**MNJ8.18 AT5g37360/MNJ8_150, Arabidopsis thaliana [Q93Z11]**

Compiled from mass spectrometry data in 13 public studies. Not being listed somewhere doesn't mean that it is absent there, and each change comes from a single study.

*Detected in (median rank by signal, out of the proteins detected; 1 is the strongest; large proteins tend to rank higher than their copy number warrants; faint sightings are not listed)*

* leaf [no. 680 of 1500 (6 studies, 330 to 920)]

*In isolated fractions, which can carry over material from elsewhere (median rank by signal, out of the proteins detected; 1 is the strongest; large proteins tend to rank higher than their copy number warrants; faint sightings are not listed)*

* thylakoid, stroma lamellae [no. 82 of 410 (1 study)]
* leaf, thylakoid membranes [no. 170 of 1100 (3 studies, 140 to 190)]
* leaf, chloroplasts [no. 370 of 1400 (1 study)]

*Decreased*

* lincomycin vs untreated, in Col-0 [6-day-old Arabidopsis thaliana Col-0 seedlings]: quantified only in Col-0 control (n=3)
* var1-1 mutant vs wild type, at 22 °C [whole Arabidopsis thaliana plants]: 1.6× (n=3)
* var1-1 mutant vs wild type, under cold stress at 12 °C [whole Arabidopsis thaliana plants]: 3.1× (n=3)